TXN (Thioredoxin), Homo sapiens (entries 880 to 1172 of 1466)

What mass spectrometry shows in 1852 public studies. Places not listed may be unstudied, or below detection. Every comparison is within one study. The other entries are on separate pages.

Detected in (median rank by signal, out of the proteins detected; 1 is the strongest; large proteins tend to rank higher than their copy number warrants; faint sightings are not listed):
intervertebral disc [no. 630 of 1400 (1 study)]
OMM2.3 cells [no. 970 of 3300 (1 study)]
infected red blood cells (Plasmodium falciparum with Homo sapiens) [no. 740 of 1900 (1 study)]
CHME3 cells [no. 1100 of 3800 (1 study)]
iPSC-derived cortical neurons [no. 1300 of 5500 (2 studies, 97 to 2400)]
stem cell-derived cardiomyocyte aggregates [no. 1100 of 4000 (1 study)]
MCF7-TR cells [no. 620 of 1300 (1 study)]
UPMM3 cells [no. 1000 of 3200 (1 study)]
retinal pigment epithelium [no. 1500 of 7100 (1 study)]
NUGC-4 cells [no. 870 of 2300 (1 study)]
Hs 578T cells [no. 1400 of 5600 (2 studies, 1100 to 1600)]
placental villi [no. 1000 of 3200 (1 study)]
intervertebral disc (Homo sapiens with Mycobacterium tuberculosis) [no. 680 of 1400 (1 study)]
medial ganglionic eminence [no. 510 of 760 (1 study)]
conventional CD4+ T cells [no. 1000 of 3000 (1 study)]
mammary gland [no. 570 of 950 (1 study)]
dorsal subventricular zone [no. 520 of 770 (1 study)]
adrenal medulla [no. 930 of 2400 (1 study)]
Flp-In T-REx 293 cells [no. 1700 of 8300 (1 study)]
mitral valve [no. 820 of 1900 (2 studies, 520 to 1100)]
cancer cell lines [no. 1600 of 6900 (2 studies, 110 to 3100)]
craniopharyngioma [no. 1200 of 3600 (1 study)]
UPMM2 cells [no. 1100 of 3000 (1 study)]
PEO1 cells [no. 1600 of 6300 (1 study)]
lymphoblastoid cells [no. 1200 of 3600 (2 studies, 770 to 1600)]
osteoblasts [no. 1700 of 7100 (1 study)]
Ishikawa cells [no. 1500 of 5400 (2 studies, 160 to 2800)]
premotor cortex [no. 1200 of 3700 (1 study)]
fibroblasts (Homo sapiens with Human betaherpesvirus 5) [no. 1700 of 6900 (1 study)]
osteosarcoma cells [no. 1700 of 7100 (1 study)]
bone marrow stromal cells [no. 1100 of 2800 (2 studies, 480 to 1700)]
placental villi (Homo sapiens with Zika virus) [no. 1200 of 3200 (1 study)]
ReN-derived astrocytes [no. 1000 of 2300 (1 study)]
TT cells [no. 1900 of 8100 (1 study)]
oocytes [no. 950 of 1900 (1 study)]
SW1710 cells [no. 1100 of 2500 (1 study)]
chorionic villi [no. 880 of 1500 (1 study)]
gingival epithelial cells [no. 780 of 1100 (1 study)]
Patu-T cells [no. 1300 of 2800 (1 study)]
HFE145 cells [no. 1200 of 2400 (1 study)]
MKN45 cells [no. 1200 of 2400 (1 study)]
left atrial appendage [no. 1100 of 2200 (1 study)]
urothelial tumoroids [no. 1500 of 3800 (1 study)]
RD cells (Homo sapiens with Enterovirus A71) [no. 1200 of 2600 (1 study)]
testis [no. 1500 of 3900 (2 studies, 1100 to 1900)]
HBLAK cells [no. 1200 of 2400 (1 study)]
KM12L4a cells [no. 1900 of 5600 (1 study)]
temporal cortex [no. 1900 of 5300 (1 study)]
VM-Cub-1 cells [no. 1300 of 2400 (1 study)]
midbrain organoids [no. 1800 of 4400 (2 studies, 780 to 2800)]
urothelial tumor cells [no. 1600 of 3700 (1 study)]
proximal tubular epithelial cells [no. 2300 of 6400 (1 study)]
JJN-3 cells [no. 2700 of 8400 (1 study)]
NCI-H929 cells [no. 2700 of 8500 (1 study)]
HFF cells infected with parasites (Toxoplasma gondii with Homo sapiens) [no. 2100 of 4000 (1 study)]
embryoid bodies [no. 2900 of 7200 (1 study)]
giant cell tumor of bone cells [no. 3000 of 7000 (1 study)]
D283 Med cells [no. 5600 of 9600 (1 study)]

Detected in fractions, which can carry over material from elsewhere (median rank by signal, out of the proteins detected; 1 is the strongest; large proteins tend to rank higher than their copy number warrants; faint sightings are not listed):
monocyte-derived macrophages, culture medium [no. 3 of 930 (1 study)]
LS1034 cells, culture medium [no. 18 of 5700 (1 study)]
MHCC97L cells, culture medium [no. 8 of 1100 (1 study)]
foreskin fibroblasts, cytoplasm [no. 24 of 5900 (1 study)]
HEK293F cells, cytosol [no. 22 of 2900 (1 study)]
breast cancer cell lines, culture medium [no. 21 of 1500 (1 study)]
DOK cells, migrasomes [no. 27 of 2300 (1 study)]
MDA-MB-231 cells, cytosol [no. 40 of 4200 (1 study)]
HepG2 cells, culture medium [no. 21 of 1100 (1 study)]
RKO cells, culture medium [no. 32 of 2200 (1 study)]
neuroblastoma tumoroids, culture medium [no. 25 of 1200 (1 study)]
MDA-MB-231 cells, perchloric acid-soluble fraction [no. 20 of 540 (1 study)]
UL3 cells, acid-soluble proteins [no. 17 of 340 (1 study)]
THP-1 cells, culture medium [no. 42 of 2000 (1 study)]
H3255 cells, culture medium [no. 30 of 840 (1 study)]
colorectal cancer organoids, culture medium [no. 64 of 3700 (1 study)]
T128 cells, cell surface [no. 56 of 2800 (1 study)]
THP-1 macrophages, culture medium [no. 37 of 1200 (3 studies, 13 to 110)]
BEAS-2B cells, cytoplasm [no. 69 of 3800 (1 study)]
hippocampus, lysis buffer extract [no. 75 of 4300 (1 study)]
BxPC-3 cells, extracellular vesicles [no. 69 of 3600 (2 studies, 32 to 110)]
fibroblasts, cytosol [no. 94 of 6100 (1 study)]
HaCaT cells, culture medium [no. 41 of 1100 (3 studies, 32 to 300)]
pancreatic ductal adenocarcinoma cells, secretome [no. 70 of 3100 (1 study)]
fibroblasts, cytosol (Homo sapiens with Murine respirovirus) [no. 99 of 5900 (1 study)]
U937 cells, culture medium [no. 60 of 2100 (1 study)]
HEK293F cells, cytoplasm [no. 100 of 5700 (1 study)]
RPE1 cells, DNA-protein cross-links [no. 65 of 2200 (1 study)]
BxPC-3 cells, culture medium [no. 73 of 2600 (1 study)]
OVCAR-8 cells, cell surface [no. 53 of 1300 (1 study)]
neutrophils, cytosol [no. 57 of 1500 (1 study)]
hippocampus, RIPA buffer extract [no. 95 of 4200 (1 study)]
PANC-1 cells, culture medium [no. 81 of 2800 (1 study)]
tumoroids, culture medium [no. 42 of 760 (1 study)]
A549 cells, culture medium [no. 82 of 2900 (2 studies, 23 to 140)]
adipose-derived mesenchymal stromal cells, culture medium [no. 96 of 3700 (2 studies, 76 to 120)]
pancreatic stellate cells, culture medium [no. 74 of 2100 (1 study)]
naive pluripotent stem cells, chromatin [no. 120 of 5600 (1 study)]
HUVEC, extracellular vesicles (Homo sapiens with Zika virus) [no. 44 of 660 (1 study)]
vascular smooth muscle cells, extracellular vesicles [no. 110 of 3900 (1 study)]
16HBE14o- cells, microvesicles (Homo sapiens with Mycobacteroides abscessus) [no. 120 of 4500 (1 study)]
engineered vascular tissue, soluble extract [no. 160 of 8100 (1 study)]
HS-5 cells, culture medium [no. 77 of 1900 (1 study)]
brain microvascular endothelial cells, culture medium [no. 73 of 1700 (1 study)]
MEG-01 cells, secretome [no. 89 of 2300 (1 study)]
KM12L4a cells, culture medium [no. 97 of 2700 (1 study)]
LAPC-4 cells, extracellular vesicles [no. 150 of 5600 (1 study)]
neuroblastoma xenograft, plasma membrane [no. 130 of 4300 (1 study)]
MCF7 cells, cytosol [no. 58 of 810 (1 study)]
liver, S9 fraction [no. 60 of 850 (1 study)]
myotubes, culture medium [no. 100 of 2500 (1 study)]
monocyte-derived macrophages, cell surface [no. 62 of 890 (1 study)]
apoptotic bodies, extracellular vesicles [no. 99 of 2200 (1 study)]
spinal microtissues, culture medium [no. 63 of 830 (1 study)]
colorectal cancer cell lines, culture medium [no. 140 of 4100 (1 study)]
MIA PaCa-2 cells, soluble fraction [no. 98 of 2000 (1 study)]
T98G cells, culture medium [no. 47 of 450 (1 study)]
HEK293 cells, cytosol [no. 130 of 3500 (1 study)]
primary hepatocytes, culture medium [no. 67 of 870 (1 study)]
HCT116 cells, nucleoli [no. 72 of 970 (1 study)]
HepaRG cells, culture medium [no. 37 of 260 (1 study)]
3D bone model, culture medium [no. 110 of 2300 (1 study)]
ASC52telo cells, extracellular vesicles [no. 150 of 3700 (1 study)]
MIA PaCa-2 cells, culture medium [no. 120 of 2600 (2 studies, 110 to 130)]
A549 cells, cytosol [no. 35 of 210 (1 study)]
lung, insoluble fraction [no. 90 of 1400 (1 study)]
WI-26 fibroblasts, culture medium [no. 110 of 2000 (1 study)]
16HBE14o- cells, microvesicles [no. 150 of 3800 (1 study)]
BLaER1 cells, chromatin [no. 170 of 4800 (1 study)]
MCF-7 cells, culture medium [no. 61 of 580 (1 study)]
fibroblasts, virions (human cytomegalovirus with Homo sapiens) [no. 51 of 400 (1 study)]
MDA-MB-231 cells, membranes [no. 170 of 4300 (1 study)]
nasal epithelial cells, mucus [no. 160 of 4000 (1 study)]
HD-MB03 cells, nucleus [no. 120 of 2200 (1 study)]
lung, soluble fraction [no. 130 of 2300 (1 study)]
Man-13 embryonic stem cells, culture medium [no. 130 of 2300 (1 study)]
LN-18 cells, culture medium [no. 61 of 510 (1 study)]
BEAS-2B cells, nucleus [no. 160 of 3600 (1 study)]
salivary pellicle, pellicle [no. 58 of 450 (1 study)]
BT-549 cells, extracellular vesicles [no. 29 of 110 (1 study)]
iPSC-derived astrocytes, extracellular vesicles [no. 170 of 3600 (1 study)]
circulating angiogenic cells, culture medium [no. 93 of 1100 (1 study)]
A549 cells, late endosomes (Homo sapiens with Influenza A virus) [no. 240 of 7200 (1 study)]
bronchial epithelial cells, mucus [no. 180 of 4000 (1 study)]
SiHa cells, cytoplasm [no. 140 of 2200 (1 study)]
mesenchymal stromal cells, extracellular vesicles [no. 140 of 2200 (1 study)]
dental pulp stem cells, culture medium [no. 150 of 2300 (1 study)]
KG-1a cells, SMA-resistant membranes [no. 160 of 2700 (1 study)]
iPSC-derived astrocytes, culture medium [no. 180 of 3100 (1 study)]
pancreatic cancer cell lines, cell surface [no. 190 of 3600 (1 study)]
MCF10A cells, extracellular vesicles [no. 100 of 1000 (3 studies, 40 to 140)]
platelets, extracellular vesicles [no. 60 of 340 (1 study)]
SW480 cells, culture medium [no. 200 of 3700 (2 studies, 29 to 370)]
frontal cortex, aggregate-depleted supernatant [no. 130 of 1500 (1 study)]
glioblastoma cells, culture medium [no. 160 of 2300 (2 studies, 53 to 270)]
NALM-6 cells, SMA-resistant membranes [no. 81 of 580 (1 study)]
bone marrow mesenchymal stromal cells, culture medium [no. 150 of 1900 (1 study)]
HEK293F cells, sucrose cushion pellet [no. 150 of 2000 (1 study)]
amniotic mesenchymal stem cells, culture medium [no. 110 of 970 (1 study)]
iPSC-derived astrocytes, extracellular vesicles (Homo sapiens with JC polyomavirus) [no. 210 of 3600 (1 study)]
amniotic epithelial cells, culture medium [no. 100 of 890 (1 study)]
SK-N-BE(2)-C cells, plasma membrane [no. 250 of 4900 (1 study)]
fibroblasts, culture medium [no. 130 of 1300 (1 study)]
brain, total lysate [no. 120 of 1100 (1 study)]
Expi293F cells, extracellular vesicles [no. 190 of 2900 (1 study)]
seminal plasma, extracellular vesicles [no. 170 of 2200 (1 study)]
MDA-MB-231 cells, extracellular vesicles [no. 140 of 1500 (6 studies, 91 to 360)]
liver, RIPA-soluble fraction [no. 180 of 2200 (1 study)]
stem cells from human exfoliated deciduous teeth, culture medium [no. 170 of 2100 (1 study)]
skin, amyloid fibril extract [no. 160 of 1900 (1 study)]
lung cancer cell lines, culture medium [no. 240 of 4100 (1 study)]
RL95-2 cells, extracellular vesicles [no. 140 of 1400 (1 study)]
A549 cells, early endosomes (Homo sapiens with Influenza A virus) [no. 330 of 7400 (1 study)]
activated naive B cells, cytoplasm [no. 91 of 560 (1 study)]
platelets, secretome [no. 170 of 1900 (1 study)]
HEK293 cells, nucleoplasm [no. 240 of 3700 (2 studies, 37 to 430)]
IMR-5 cells, plasma membrane [no. 260 of 4500 (1 study)]
saliva, extracellular vesicles [no. 120 of 900 (2 studies, 93 to 140)]
U2OS cells, nucleus [no. 220 of 3100 (1 study)]
HEK293 cells, soluble fraction [no. 270 of 4300 (1 study)]
K562 cells, mitochondria insoluble fraction [no. 220 of 2700 (1 study)]
HCC4006 cells, culture medium [no. 130 of 850 (1 study)]
induced pluripotent stem cells, culture medium [no. 170 of 1600 (1 study)]
HCT116 cells, cytoplasm [no. 240 of 3000 (2 studies, 150 to 330)]
pancreatic cancer cell lines, culture medium [no. 240 of 2900 (2 studies, 130 to 350)]
HL-60 cells, SMA-resistant membranes [no. 160 of 1400 (1 study)]
HEK293F cells, microsomes [no. 270 of 3500 (1 study)]
A549 cells, cytosol (Homo sapiens with Influenza A virus) [no. 71 of 240 (1 study)]
HL-60 cells, nucleus [no. 200 of 1900 (1 study)]
HEK293 cells, culture medium [no. 200 of 1900 (2 studies, 96 to 310)]
Caco-2 cells, culture medium [no. 210 of 2100 (2 studies, 23 to 400)]
virions (Human betaherpesvirus 5 with Homo sapiens) [no. 250 of 2800 (1 study)]
Jurkat cells, SMA-resistant membranes [no. 190 of 1500 (1 study)]
glomerulus, extracellular matrix-enriched fraction [no. 160 of 1100 (1 study)]
leukocyte- and platelet-rich fibrin, culture medium [no. 150 of 900 (1 study)]
C-33 A cells, cytoplasm [no. 240 of 2300 (1 study)]
trophectoderm stem cells, extracellular vesicles [no. 240 of 2300 (1 study)]
NGP cells, plasma membrane [no. 390 of 5500 (1 study)]
Jurkat cells, extracellular vesicles [no. 340 of 4100 (2 studies, 310 to 360)]
BJAB cells, cell surface [no. 160 of 940 (1 study)]
HEK293F cells, nucleus [no. 380 of 5100 (1 study)]
BJ fibroblasts, protein aggregates [no. 210 of 1500 (1 study)]
LN-308 cells, culture medium [no. 180 of 1100 (1 study)]
cardiac progenitor cells, extracellular vesicles [no. 200 of 1300 (1 study)]
placenta, culture medium [no. 120 of 490 (1 study)]
salivary pellicle, 3-min pellicle [no. 120 of 470 (1 study)]
frontal cortex, high-speed pellet [no. 180 of 1100 (1 study)]
cancer-associated fibroblasts, culture medium [no. 360 of 4100 (1 study)]
iPSC-derived cardiac fibroblast matrix, decellularized extracellular matrix [no. 420 of 5700 (1 study)]
myeloma plasma cells, cell surface [no. 260 of 2000 (1 study)]
OE21 cells, culture medium [no. 200 of 1200 (1 study)]
NLF cells, plasma membrane [no. 380 of 4300 (1 study)]
NB-EBC1 cells, plasma membrane [no. 410 of 5000 (1 study)]
NBL-S cells, plasma membrane [no. 400 of 4800 (1 study)]
HEK293 cells, polysome fractions 9-10 [no. 310 of 2900 (1 study)]
placental mesenchymal stromal cells, extracellular vesicles [no. 170 of 880 (1 study)]
fibroblasts, mitochondria-enriched membranes [no. 320 of 3100 (1 study)]
bone marrow mesenchymal stem cells, culture medium [no. 170 of 870 (1 study)]
aorta, whole extract [no. 200 of 1200 (1 study)]
urine, extracellular vesicles [no. 230 of 1500 (7 studies, 30 to 330)]
iPSC-derived motor neurons, synaptosomes [no. 340 of 3300 (1 study)]
HCC4011 cells, culture medium [no. 170 of 850 (1 study)]
SK-MEL-147 cells, extracellular vesicles [no. 130 of 500 (1 study)]
16HBE14o- cells, extracellular vesicles [no. 200 of 1200 (1 study)]
HBEC34-KT cells, culture medium [no. 220 of 1400 (1 study)]
glioma cells, extracellular vesicles [no. 190 of 980 (1 study)]
keratinocytes, culture medium [no. 220 of 1400 (2 studies, 130 to 320)]
HEK293T cells, lysosomes [no. 310 of 2600 (1 study)]
liver, RIPA-insoluble fraction [no. 240 of 1600 (1 study)]
MDA-MB-231 cells, culture medium [no. 300 of 2300 (4 studies, 68 to 580)]
pancreatic cancer cells, culture medium [no. 220 of 1300 (1 study)]
HEK293 cells, extracellular vesicles [no. 170 of 770 (1 study)]
amniotic fluid, depleted of abundant proteins (Homo sapiens with Human cytomegalovirus) [no. 200 of 960 (1 study)]
mesenchymal stem cells, culture medium [no. 190 of 950 (1 study)]
H1299 cells, nuclear inclusions [no. 360 of 3300 (1 study)]
stomach, ultrafiltrate below 10 kDa [no. 260 of 1700 (1 study)]
HNSCC cell lines, culture medium [no. 350 of 3000 (1 study)]
K562 cells, mitochondria soluble fraction [no. 310 of 2200 (1 study)]
MM.1S cells, cell surface [no. 360 of 2900 (1 study)]
H2228 cells, culture medium [no. 240 of 1300 (1 study)]
substantia nigra, neuromelanin granules [no. 280 of 1800 (1 study)]
K562 cells, SMA-resistant membranes [no. 180 of 710 (1 study)]
adipose-derived stem cells, culture medium [no. 180 of 700 (1 study)]
HCT116 cells, culture medium [no. 330 of 2400 (2 studies, 75 to 580)]
engineered vascular tissue, ECM-enriched extract (guanidine) [no. 600 of 7800 (1 study)]
Huh7 cells, culture medium [no. 250 of 1400 (1 study)]
SW1573 cells, culture medium [no. 210 of 970 (1 study)]
blood, depleted of abundant proteins [no. 220 of 1100 (1 study)]
spinal cord, synaptoneurosomes [no. 510 of 5500 (1 study)]
N/TERT keratinocytes, culture medium [no. 190 of 740 (1 study)]
adipocytes, culture medium [no. 280 of 1600 (1 study)]
brain microvascular endothelial cells, extracellular vesicles [no. 280 of 1500 (1 study)]
blood plasma, perchloric acid-soluble fraction [no. 190 of 660 (1 study)]
LoVo cells, culture medium [no. 340 of 2100 (1 study)]
cancer-associated myofibroblasts, culture medium [no. 240 of 1000 (1 study)]
HT-29 cells, culture medium [no. 350 of 2200 (1 study)]
neutrophils, neutrophil extracellular traps [no. 190 of 640 (1 study)]
lung, extracellular vesicles [no. 320 of 1800 (1 study)]
T-47D cells, extracellular vesicles [no. 200 of 690 (1 study)]
retina, lysis buffer extract [no. 500 of 4400 (1 study)]
K562 cells, NP-40-soluble fraction [no. 560 of 5400 (1 study)]
SUP-B15 cells, cell surface [no. 370 of 2300 (1 study)]
MCF7 cells, extracellular vesicles [no. 400 of 2600 (1 study)]
Kelly cells, plasma membrane [no. 450 of 3400 (1 study)]
PLB-985 cells, extracellular vesicles [no. 300 of 1500 (1 study)]
amniotic fluid, extracellular vesicles [no. 460 of 3400 (3 studies, 170 to 750)]
C91/PL cells, virions (Homo sapiens with Human T-lymphotropic virus 1) [no. 360 of 2100 (1 study)]
PANC-1 cells, extracellular vesicles [no. 400 of 2500 (1 study)]
OMM2.5 cells, extracellular vesicles [no. 320 of 1600 (1 study)]
BxPC-3 cells, extracellular vesicles (Homo sapiens with Rattus norvegicus) [no. 250 of 960 (1 study)]
retina, RIPA buffer extract [no. 540 of 4600 (1 study)]
skin, cellular extract [no. 310 of 1500 (1 study)]
HPDE cells, culture medium [no. 360 of 2000 (1 study)]
HEK293T cells, extracellular vesicles [no. 400 of 2300 (4 studies, 370 to 480)]
AMO-1 cells, cell surface [no. 450 of 2800 (2 studies, 280 to 610)]
SK-N-AS cells, plasma membrane [no. 570 of 4400 (1 study)]
H1703 cells, culture medium [no. 290 of 1100 (1 study)]
blood plasma, extracellular vesicles [no. 390 of 2000 (4 studies, 75 to 550)]
kidney tubulointerstitium, extracellular matrix-enriched fraction [no. 340 of 1500 (1 study)]
PLB-985 cells, extracellular vesicles (Homo sapiens with Aspergillus fumigatus) [no. 340 of 1500 (1 study)]
MDA-MB-231 cells, sheddome supernatant [no. 400 of 2100 (1 study)]
RPMI 8226 cells, cell surface [no. 380 of 1700 (1 study)]
HCT116 cells, membranes [no. 500 of 3100 (2 studies, 330 to 670)]
breast cancer bone metastatic cells, Dact1 condensates [no. 300 of 1100 (1 study)]
iPSC-derived cardiomyocytes, culture medium [no. 360 of 1500 (1 study)]
gastric mucus, mucus [no. 290 of 970 (1 study)]
pancreatic cancer stem cells, culture medium [no. 340 of 1400 (1 study)]
HT-29 cells, extracellular vesicles [no. 440 of 2300 (1 study)]
blood plasma, depleted of abundant proteins [no. 340 of 1300 (10 studies, middle half 160 to 460)]
aorta, anion exchange early peak [no. 330 of 1200 (1 study)]
MOLM-14 cells, extracellular vesicles [no. 510 of 2800 (1 study)]
angular gyrus, Sarkosyl-soluble fraction [no. 610 of 4000 (1 study)]
aorta, heparin cation exchange peak [no. 410 of 1900 (1 study)]
HEK293T cells, culture medium [no. 380 of 1600 (1 study)]
H522 cells, culture medium [no. 340 of 1300 (1 study)]